## TRMT10C (Mitochondrial ribonuclease P protein 1), Gallus gallus [F1NMQ4]

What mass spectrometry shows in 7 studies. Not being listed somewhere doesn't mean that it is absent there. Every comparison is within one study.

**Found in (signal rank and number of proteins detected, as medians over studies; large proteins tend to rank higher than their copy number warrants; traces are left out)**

DT40 cells — #1700 of 5100 (2 studies, 1500 to 2000)
chondrogenic micromass culture — #2000 of 5900 (1 study)
embryonic fibroblasts — #1400 of 2300 (1 study)
liver — #3200 of 5300 (1 study)
midbrain — #3700 of 5800 (1 study)

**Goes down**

day 15 vs day 1 of chondrogenic culture — chondrogenic micromass cultures from chicken embryonic limb bud chondroprogenitor cells — 2.1x (n=3)
day 6 vs day 1 of chondrogenic culture — chondrogenic micromass cultures from chicken embryonic limb bud chondroprogenitor cells — 1.5x (n=3)

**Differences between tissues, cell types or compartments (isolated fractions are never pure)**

migrasomes (trypsin) vs cell body — Gallus gallus embryo cells — 1.9x higher (n=2)